Cricetulus griseus Nucleoside diphosphate kinase (LOC100765914) [G3HBD4]

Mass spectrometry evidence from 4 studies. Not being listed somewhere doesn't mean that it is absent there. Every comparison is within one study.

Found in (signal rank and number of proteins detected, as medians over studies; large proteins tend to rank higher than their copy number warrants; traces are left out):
  CHO-K1 cells — rank 210 of 4400 (3 studies, 190 to 420)
  CHO-K1GS cells — rank 1000 of 4700 (1 study)

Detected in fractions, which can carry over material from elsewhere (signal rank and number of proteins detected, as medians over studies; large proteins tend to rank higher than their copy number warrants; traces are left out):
  CHO cells, culture medium — rank 77 of 1400 (1 study)